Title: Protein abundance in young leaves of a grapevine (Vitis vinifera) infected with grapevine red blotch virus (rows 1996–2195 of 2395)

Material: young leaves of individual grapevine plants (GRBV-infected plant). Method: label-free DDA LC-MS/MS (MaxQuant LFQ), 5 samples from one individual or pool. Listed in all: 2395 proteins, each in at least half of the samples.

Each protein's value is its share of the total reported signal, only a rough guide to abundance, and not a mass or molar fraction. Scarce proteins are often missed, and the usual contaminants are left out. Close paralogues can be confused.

Rank	Gene	Protein	Abundance (ppm)	Seen in
1996	VIT_19s0014g01020	Protein transport protein Sec61 subunit alpha	8.7	3/5
1997	VITISV_034773	isoleucine--tRNA ligase	8.7	5/5
1998	VIT_00s0220g00030	Sm protein F	8.7	3/5
1999	VIT_14s0108g00940	Starch synthase, chloroplastic/amyloplastic	8.7	4/5
2000	VIT_10s0116g00210	Plant UBX domain-containing protein 4	8.7	5/5
2001	VIT_02s0025g01180	Mitochondrial adenine nucleotide transporter ADNT1	8.7	5/5
2002	VIT_08s0040g02830	P-type Ca(2+) transporter	8.6	4/5
2003	VITISV_033518	4-hydroxyphenylpyruvate dioxygenase	8.6	3/5
2004	VIT_09s0002g01560	LsmAD domain-containing protein	8.6	5/5
2005	VIT_09s0002g02640	40S ribosomal protein S30	8.6	5/5
2006	VIT_16s0098g01270	Vacuolar protein sorting-associated protein 26A	8.6	4/5
2007	VIT_17s0053g00760	RRM domain-containing protein	8.5	4/5
2008	VIT_14s0006g01020	RRM domain-containing protein	8.5	4/5
2009	VIT_00s0868g00010	Glabrous enhancer-binding protein-like DBD domain-containing protein	8.4	5/5
2010	VIT_10s0003g03300	DUF538 domain-containing protein	8.4	5/5
2011	VIT_14s0030g01650	Myelin-associated oligodendrocyte basic protein	8.4	5/5
2012	VIT_19s0014g01460	UBC core domain-containing protein	8.4	4/5
2013	VIT_14s0108g00580	PDZ domain-containing protein	8.4	4/5
2014	VIT_03s0038g02670	Uncharacterized protein	8.4	4/5
2015	VIT_04s0008g06490	ER membrane protein complex subunit 7 beta-sandwich domain-containing protein	8.4	5/5
2016	nad2	Uncharacterized protein	8.4	3/5
2017	VITISV_032086	Purple acid phosphatase	8.4	3/5
2018	VIT_04s0023g01540	Acidic leucine-rich nuclear phosphoprotein 32-related protein	8.4	4/5
2019	VIT_06s0004g02660	Exosome complex component RRP41-like	8.3	3/5
2020	VIT_19s0090g00280	RRM domain-containing protein	8.3	5/5
2021	VIT_06s0004g02280	Translocation protein SEC62	8.3	5/5
2022	VIT_00s0274g00090	NAD(P)H dehydrogenase (quinone)	8.3	4/5
2023	VITISV_016593	alpha,alpha-trehalose-phosphate synthase (UDP-forming)	8.3	5/5
2024	VIT_00s0601g00030	ADP-ribosylation factor-like protein 8a	8.3	4/5
2025	VIT_12s0055g00180	Glycosyltransferase	8.3	3/5
2026	VIT_01s0026g02680	Photosynthetic NDH subunit of lumenal location 2, chloroplastic	8.2	3/5
2027	VIT_01s0010g03380	60S ribosomal protein L17-2	8.2	4/5
2028	VIT_04s0044g00190	Enoyl reductase (ER) domain-containing protein	8.2	3/5
2029	VIT_05s0077g01040	Peptidyl-prolyl cis-trans isomerase	8.2	4/5
2030	VIT_06s0009g00260	Serine/threonine-protein phosphatase	8.2	3/5
2031	VIT_02s0025g04640	MINDY deubiquitinase domain-containing protein	8.1	4/5
2032	VIT_18s0122g00900	Peptidylprolyl isomerase	8.1	4/5
2033	VIT_06s0080g00160	Protein suppressor of K(+) transport growth defect 1	8.1	4/5
2034	VIT_01s0011g04410	Sec-independent protein translocase protein TATC, chloroplastic	8.1	4/5
2035	VIT_00s0184g00110	DOMON domain-containing protein	8.1	4/5
2036	VIT_09s0002g02240	Chaperonin CPN60-like 2, mitochondrial	8.1	4/5
2037	VIT_08s0007g08940	Nuclear pore protein	8.1	4/5
2038	VITISV_016685	Dienelactone hydrolase domain-containing protein	8.1	3/5
2039	VIT_19s0085g00600	Glyceraldehyde-3-phosphate dehydrogenase	8	3/5
2040	VIT_01s0011g05730	Uncharacterized protein	8	5/5
2041	VIT_12s0178g00200	Actin-101	8	5/5
2042	VIT_12s0035g01920	Methionine S-methyltransferase	8	5/5
2043	VIT_04s0008g00180	Malic enzyme	7.9	3/5
2044	VIT_07s0005g02820	Peptidase C1A papain C-terminal domain-containing protein	7.9	4/5
2045	VIT_19s0085g01190	ABC transporter D family member 2, chloroplastic	7.9	4/5
2046	VIT_12s0055g00480	Amine oxidase domain-containing protein	7.9	4/5
2047	VIT_08s0007g06700	Thioredoxin domain-containing protein	7.9	4/5
2048	VITISV_015015	Jasmonic acid-amido synthetase JAR1-like	7.9	4/5
2049	VIT_11s0037g00570	Spermidine hydroxycinnamoyl transferase	7.9	3/5
2050	Trx	Thioredoxin h	7.9	4/5
2051	VIT_06s0009g02550	Protein groES	7.9	3/5
2052	VIT_07s0130g00420	Uncharacterized protein	7.9	4/5
2053	VIT_15s0046g03200	RNA helicase	7.9	5/5
2054	VIT_17s0000g08140	non-specific serine/threonine protein kinase	7.9	5/5
2055	VIT_03s0038g03560	Chromo domain-containing protein	7.8	4/5
2056	VIT_03s0038g02620	RRM domain-containing protein	7.8	4/5
2057	VITISV_002664	RRM domain-containing protein	7.8	4/5
2058	VIT_02s0087g00690	AP-4 complex subunit epsilon	7.8	5/5
2059	VIT_10s0071g01010	Armadillo-like repeats domain-containing protein	7.7	4/5
2060	VIT_06s0004g03970	E3 UFM1-protein ligase 1-like	7.7	5/5
2061	VIT_09s0054g00370	alpha-1,2-Mannosidase	7.7	3/5
2062	VITISV_029782	Reverse transcriptase domain-containing protein	7.7	3/5
2063	VIT_01s0011g04520	BRO1 domain-containing protein	7.7	3/5
2064	VIT_01s0011g05450	Protein plant cadmium resistance 2	7.6	4/5
2065	I2E7N9	Carotenoid cleavage dioxygenase 1	7.6	4/5
2066	VIT_02s0025g01570	Dynamin-related protein 5A	7.6	5/5
2067	VIT_18s0072g00720	Exocyst complex component SEC5	7.6	5/5
2068	VIT_18s0122g00880	Outer envelope pore protein 21, chloroplastic	7.6	5/5
2069	VIT_06s0004g03250	Thioredoxin domain-containing protein	7.6	4/5
2070	VIT_06s0004g01200	1,3-beta-glucan synthase	7.5	5/5
2071	VIT_08s0058g01230	Non-specific lipid-transfer protein	7.5	3/5
2072	VITISV_030592	Methyltransferase	7.5	5/5
2073	VIT_03s0038g02230	Subtilisin-like protease SBT1.6	7.5	4/5
2074	VIT_02s0025g03660	Uncharacterized protein	7.5	5/5
2075	VIT_08s0007g01030	NADP-dependent oxidoreductase domain-containing protein	7.5	4/5
2076	VIT_12s0057g00880	Transcription initiation factor TFIID subunit 15b	7.4	4/5
2077	VITISV_023045	RRM domain-containing protein	7.4	5/5
2078	VITISV_005303	Protein plant cadmium resistance 2	7.4	3/5
2079	VIT_14s0083g00300	Transmembrane protein 33-like	7.3	5/5
2080	VITISV_014339	Uncoupling protein	7.3	3/5
2081	VIT_18s0001g07130	GEM-like 1	7.3	3/5
2082	VIT_00s1231g00010	Serine-tRNA synthetase type1 N-terminal domain-containing protein	7.3	5/5
2083	VIT_14s0066g02390	Alpha-mannosidase	7.3	4/5
2084	VIT_01s0150g00590	Uncharacterized protein	7.2	5/5
2085	VIT_09s0002g01550	phospholipid:diacylglycerol acyltransferase	7.2	3/5
2086	VITISV_038292	Protein DETOXIFICATION	7.2	4/5
2087	VIT_04s0044g01310	NAD(P)H-quinone oxidoreductase subunit O, chloroplastic	7.2	5/5
2088	VIT_19s0090g01130	EH domain-containing protein 1	7.2	3/5
2089	VIT_07s0141g00310	Phosphoribulokinase/uridine kinase domain-containing protein	7.2	4/5
2090	VIT_07s0130g00250	Extradiol ring-cleavage dioxygenase	7.2	4/5
2091	VIT_04s0079g00230	Sucrose synthase	7.1	4/5
2092	VIT_19s0014g00170	Peptide-methionine (R)-S-oxide reductase	7.1	3/5
2093	VIT_11s0016g05480	ENTH domain-containing protein	7.1	3/5
2094	VIT_07s0031g02490	Prenylcysteine lyase domain-containing protein	7.1	3/5
2095	VITISV_037683	Xyloglucan endotransglucosylase/hydrolase	7.1	3/5
2096	VITISV_029294	UDP-N-acetylglucosamine--dolichyl-phosphate N-acetylglucosaminephosphotransferase	7.1	5/5
2097	VIT_09s0002g02470	Serine/threonine-protein phosphatase 2A 55 kDa regulatory subunit B	7.1	3/5
2098	VIT_06s0009g03810	Nuclear cap-binding protein subunit 1	7.1	4/5
2099	VIT_01s0010g02760	Urease	7.1	4/5
2100	VITISV_036396	NADH dehydrogenase [ubiquinone] flavoprotein 2, mitochondrial	7.1	3/5
2101	VIT_01s0127g00160	Cysteine-rich receptor-like protein kinase 2	7	4/5
2102	VIT_15s0024g00700	Lysine--tRNA ligase	7	5/5
2103	VIT_17s0000g00300	Signal recognition particle subunit SRP68	7	3/5
2104	VITISV_025150	RRM domain-containing protein	7	4/5
2105	VIT_08s0007g00480	Oxysterol-binding protein-related protein 3C	7	4/5
2106	VIT_03s0180g00280	Glycosyltransferase	7	5/5
2107	VIT_04s0023g02120	GTPase Era	7	3/5
2108	VIT_04s0043g00570	TOG domain-containing protein	6.9	3/5
2109	VITISV_039485	DNA/pantothenate metabolism flavoprotein C-terminal domain-containing protein	6.9	5/5
2110	VITISV_017316	ATP citrate synthase	6.9	5/5
2111	VIT_18s0001g00180	non-specific serine/threonine protein kinase	6.9	3/5
2112	VITISV_025237	Protein kinase domain-containing protein	6.9	4/5
2113	VIT_06s0009g01320	L-ascorbate oxidase	6.9	4/5
2114	VIT_11s0016g05270	BSD2 cysteine rich domain-containing protein	6.9	3/5
2115	VITISV_013255	Translation factor GUF1 homolog, chloroplastic	6.9	3/5
2116	VIT_18s0001g14040	Endoglucanase	6.9	3/5
2117	VITISV_041912	Vacuolar protein sorting-associated protein 35	6.9	5/5
2118	VIT_08s0007g02840	Uncharacterized protein	6.8	4/5
2119	VIT_01s0011g06450	NADP-dependent oxidoreductase domain-containing protein	6.8	3/5
2120	VIT_03s0097g00600	PB1 domain-containing protein	6.8	3/5
2121	VITISV_037734	RRM domain-containing protein	6.8	4/5
2122	VIT_04s0008g06080	Trafficking protein particle complex II-specific subunit 120-like	6.8	5/5
2123	VIT_12s0134g00460	Ig-like domain-containing protein	6.8	3/5
2124	VITISV_041184	Heat shock cognate 70 kDa protein	6.8	4/5
2125	VIT_12s0028g00410	PPM-type phosphatase domain-containing protein	6.8	3/5
2126	VIT_07s0005g00260	ABC-type xenobiotic transporter	6.8	4/5
2127	VIT_13s0067g03160	Ubiquinol-cytochrome c reductase complex 6.7 kDa protein	6.7	3/5
2128	VITISV_013713	Integrase catalytic domain-containing protein	6.7	4/5
2129	VIT_04s0008g06170	Hydroxyproline O-arabinosyltransferase-like domain-containing protein	6.7	4/5
2130	VIT_07s0031g02220	Uncharacterized protein	6.7	3/5
2131	VIT_13s0067g02030	Protein kinase domain-containing protein	6.7	3/5
2132	VIT_04s0008g03800	La protein 1	6.7	5/5
2133	VIT_06s0061g01530	acid phosphatase	6.6	3/5
2134	VIT_11s0118g00800	Homeobox protein knotted-1-like 3	6.6	5/5
2135	VITISV_029831	Amidase domain-containing protein	6.6	4/5
2136	VIT_05s0020g05060	Cellulose synthase-like protein G2	6.6	4/5
2137	VIT_11s0016g01720	threonine synthase	6.6	4/5
2138	VIT_12s0059g02020	glutamate formimidoyltransferase	6.6	3/5
2139	VIT_03s0097g00590	Mitochondrial import receptor subunit TOM40-1	6.5	5/5
2140	VIT_07s0130g00170	Cleft lip and palate transmembrane protein 1-like	6.5	3/5
2141	VIT_01s0011g00880	Hemimethylated DNA-binding domain-containing protein	6.5	5/5
2142	VIT_11s0016g03820	signal peptidase I	6.5	4/5
2143	VIT_08s0058g00820	Uncharacterized protein	6.5	3/5
2144	VIT_08s0007g03670	GDSL esterase/lipase	6.5	3/5
2145	VIT_14s0068g01960	Acetolactate synthase	6.5	3/5
2146	VIT_15s0021g00830	10 kDa chaperonin 1, chloroplastic	6.4	4/5
2147	VIT_13s0019g04240	Protein disulfide isomerase-like 1-4	6.4	5/5
2148	VIT_18s0001g07590	argininosuccinate lyase	6.4	5/5
2149	VIT_18s0001g13570	EF-hand domain-containing protein	6.4	4/5
2150	VIT_05s0020g02990	40S ribosomal protein S16	6.4	3/5
2151	VIT_02s0025g03550	non-specific serine/threonine protein kinase	6.4	5/5
2152	VIT_01s0026g00310	AP-1 complex subunit gamma	6.4	3/5
2153	VIT_18s0001g03230	N-acyl-L-amino-acid amidohydrolase	6.4	5/5
2154	VITISV_027707	Bifunctional inhibitor/plant lipid transfer protein/seed storage helical domain-containing protein	6.4	3/5
2155	VIT_11s0149g00380	GH18 domain-containing protein	6.3	4/5
2156	VIT_08s0032g00460	Aminotransferase-like plant mobile domain-containing protein	6.3	4/5
2157	VIT_15s0021g02260	Plastid lipid-associated protein/fibrillin conserved domain-containing protein	6.3	4/5
2158	VIT_14s0083g00960	Auxin transport protein BIG	6.3	5/5
2159	VIT_09s0002g01630	Band 7 domain-containing protein	6.3	5/5
2160	VIT_08s0056g01170	RanBP2-type domain-containing protein	6.3	4/5
2161	VIT_04s0023g03690	Proteasome subunit alpha type	6.3	3/5
2162	VIT_07s0104g01250	Flavin-containing monooxygenase	6.2	3/5
2163	VIT_07s0104g00370	Isoamylase 2, chloroplastic	6.2	5/5
2164	VIT_04s0008g00760	PITH domain-containing protein	6.2	4/5
2165	VIT_13s0147g00220	ACT domain-containing protein ACR	6.2	4/5
2166	VIT_08s0056g00690	UBP1-associated protein 2A	6.2	5/5
2167	VIT_14s0068g00850	Potassium transporter	6.2	3/5
2168	VIT_08s0007g05410	Cystathionine beta-lyase, chloroplastic	6.2	4/5
2169	VIT_08s0032g00600	ubiquitinyl hydrolase 1	6.2	4/5
2170	VIT_11s0206g00130	VAMP-like protein YKT61	6.1	3/5
2171	VIT_03s0038g03220	LysM domain-containing protein	6.1	4/5
2172	VIT_05s0020g03080	Long-chain-fatty-acid--CoA ligase	6.1	3/5
2173	VIT_01s0011g02000	Carboxypeptidase	6.1	3/5
2174	ndhM	NAD(P)H-quinone oxidoreductase subunit M, chloroplastic	6.1	3/5
2175	VIT_12s0059g01310	Small ubiquitin-related modifier	6.1	3/5
2176	VITISV_034305	AT-hook motif nuclear-localized protein	6	4/5
2177	VITISV_035585	Carbohydrate kinase PfkB domain-containing protein	6	5/5
2178	VIT_00s0317g00130	60S ribosomal protein L35	6	5/5
2179	VITISV_003252	RRM domain-containing protein	6	5/5
2180	VIT_01s0011g02720	Uncharacterized protein	6	3/5
2181	VIT_10s0003g01940	non-specific serine/threonine protein kinase	6	5/5
2182	VIT_09s0054g01410	Terpene cyclase/mutase family member	6	4/5
2183	VIT_11s0016g05820	Uncharacterized protein	6	4/5
2184	VIT_08s0040g00270	TOG domain-containing protein	5.9	4/5
2185	VIT_14s0083g00460	tryptophan synthase	5.9	3/5
2186	VIT_18s0001g05630	K Homology domain-containing protein	5.9	3/5
2187	VITISV_004804	Transmembrane 9 superfamily member	5.8	3/5
2188	VIT_05s0077g00940	Phytochrome	5.8	5/5
2189	VIT_15s0048g01100	ATPase ASNA1 homolog	5.8	3/5
2190	VIT_13s0067g02940	Amidohydrolase 3 domain-containing protein	5.8	3/5
2191	MLO1	MLO-like protein	5.8	3/5
2192	VIT_08s0007g03940	C2H2-type domain-containing protein	5.8	5/5
2193	VIT_16s0013g00240	4a-hydroxytetrahydrobiopterin dehydratase	5.8	4/5
2194	VITISV_021939	26S proteasome non-ATPase regulatory subunit 1 homolog	5.8	3/5
2195	VIT_10s0003g01680	alpha,alpha-trehalose-phosphate synthase (UDP-forming)	5.8	3/5